# ctpL (Methyl-accepting chemotaxis protein CtpL), Pseudomonas aeruginosa

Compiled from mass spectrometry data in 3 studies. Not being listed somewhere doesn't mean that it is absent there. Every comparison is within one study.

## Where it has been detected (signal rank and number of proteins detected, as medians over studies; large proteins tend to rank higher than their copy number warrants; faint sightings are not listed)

* cultured cells  #2200 of 4200 (2 studies, 1900 to 2500)
* cultured cells (Pseudomonas aeruginosa with Pseudomonas phage WCHPA-P1)  #2300 of 3400 (1 study)

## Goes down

* nutrient-replete growth vs 48 h nitrogen starvation [Pseudomonas aeruginosa UCBPP-PA14 cells in MOPS minimal medium]: 1.8× (n=4)